== TG 10:0_16:1_18:1 ==

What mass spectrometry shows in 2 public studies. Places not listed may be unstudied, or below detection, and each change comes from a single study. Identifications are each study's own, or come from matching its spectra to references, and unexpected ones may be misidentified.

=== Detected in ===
• white adipose tissue (Homo sapiens) [1 study]
• perigonadal white adipose tissue (Mus musculus) [1 study]
• heart (Rattus norvegicus) [1 study]
• kidney (Rattus norvegicus) [1 study]
• lung (Rattus norvegicus) [1 study]
• liver (Rattus norvegicus) [1 study]

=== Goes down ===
• adipocyte-specific HSL knockout vs control — perigonadal white adipose tissue of adult mice — 2x (n=4)